TG 15:0_40:7

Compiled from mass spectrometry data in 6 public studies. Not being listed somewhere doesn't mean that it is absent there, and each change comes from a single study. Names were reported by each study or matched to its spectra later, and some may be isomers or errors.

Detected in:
• blood plasma (Homo sapiens) [3 studies]
• umbilical cord blood plasma (Homo sapiens) [1 study]
• A549 cells (Homo sapiens) [1 study]
• bone marrow-derived macrophages (Mus musculus) [1 study]

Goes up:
• bone marrow-derived macrophages from male C57BL/6J mice; TLR2 ligand (48 h) vs no ligand, both preloaded with acetylated LDL: 1.7-fold (n=4)
• bone marrow-derived macrophages from male C57BL/6J mice; TLR3 ligand (48 h) vs no ligand, both preloaded with acetylated LDL: 2.3-fold (n=4)
• bone marrow-derived macrophages from male C57BL/6J mice; TLR4 ligand (48 h) vs no ligand, both preloaded with acetylated LDL: 3-fold (n=4)
• bone marrow-derived macrophages from male C57BL/6J mice; TLR7 ligand (48 h) vs no ligand, both preloaded with acetylated LDL: 4.5-fold (n=4)
• bone marrow-derived macrophages from male C57BL/6J mice; TLR9 ligand (48 h) vs no ligand, both preloaded with acetylated LDL: 1.8-fold (n=4)
• bone marrow-derived macrophages from C57BL/6J mice; TLR3 ligand (48 h) vs untreated: 10-fold (n=4)
• bone marrow-derived macrophages from C57BL/6J mice; TLR4 ligand (48 h) vs untreated: 5.5-fold (n=4)
• bone marrow-derived macrophages from C57BL/6J mice; TLR7 ligand (48 h) vs untreated: 5.5-fold (n=4)
• bone marrow-derived macrophages from C57BL/6J mice; TLR9 ligand (48 h) vs untreated: 2.9-fold (n=4)
• bone marrow-derived macrophages from C57BL/6J mice; TLR4 ligand (48 h) vs untreated, in MyD88 knockout: 2.7-fold (n=4)
• bone marrow-derived macrophages from C57BL/6J mice, wild-type; interferon-beta vs untreated: 1.7-fold (n=4)
• bone marrow-derived macrophages from C57BL/6J mice, wild-type; interferon-gamma vs untreated: 2.6-fold (n=4)
• bone marrow-derived macrophages from C57BL/6J mice, wild-type; TLR3 ligand vs untreated: 5.1-fold (n=4)
• bone marrow-derived macrophages from C57BL/6J mice, wild-type; TLR4 ligand vs untreated: 4.7-fold (n=4); this study has 3 more such comparisons